== HMP31, Hydrogenosomal membrane protein 31 in Trichomonas vaginalis ==

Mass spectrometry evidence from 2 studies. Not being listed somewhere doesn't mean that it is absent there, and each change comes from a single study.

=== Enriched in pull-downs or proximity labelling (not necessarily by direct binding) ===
- anti-HA pull-downs from Trichomonas vaginalis T1 cells | HA-Mmm1b pull-down vs wild-type control pull-down | 3.9× (n=3)
- anti-HA pull-downs from isolated hydrogenosomes of Trichomonas vaginalis | HA-tagged TVAG_061900 pull-down vs untagged parent strain | 62× (n=3)
- anti-HA pull-downs from isolated hydrogenosomes of Trichomonas vaginalis | HA-tagged TVAG_370860 pull-down vs untagged parent strain | 22× (n=3)